# edd (Phosphogluconate dehydratase), Pseudomonas aeruginosa

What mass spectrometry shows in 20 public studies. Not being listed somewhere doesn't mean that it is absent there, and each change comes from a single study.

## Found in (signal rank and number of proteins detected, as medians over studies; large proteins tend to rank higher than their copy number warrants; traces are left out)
cultured cells | rank 290 of 2800 (15 studies, middle half 180 to 400)
intracellular in epithelial cells (Pseudomonas aeruginosa with Homo sapiens) | rank 500 of 4200 (1 study)
cultured cells (Pseudomonas aeruginosa with Pseudomonas phage WCHPA-P1) | rank 540 of 3400 (1 study)
pellicle biofilm | rank 440 of 1800 (1 study)
cultured cells (Pseudomonas aeruginosa with Pseudomonas phage phiKZ) | rank 810 of 3000 (2 studies, 410 to 1200)

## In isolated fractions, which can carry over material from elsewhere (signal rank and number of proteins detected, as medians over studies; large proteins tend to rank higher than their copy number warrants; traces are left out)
cultured cells, cell surface | rank 180 of 930 (1 study)
cultured cells, membranes | rank 650 of 3600 (1 study)
cultured cells, soluble fraction | rank 660 of 2200 (1 study)

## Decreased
Pseudomonas aeruginosa clinical isolate LESB58 grown in cation-adjusted Mueller-Hinton broth; carbenicillin (4 h) vs untreated 4 h control: 1.6-fold (n=4)
Pseudomonas aeruginosa UCBPP-PA14 cells in MOPS minimal medium; nutrient-replete growth vs 48 h nitrogen starvation: 2.9-fold (n=4)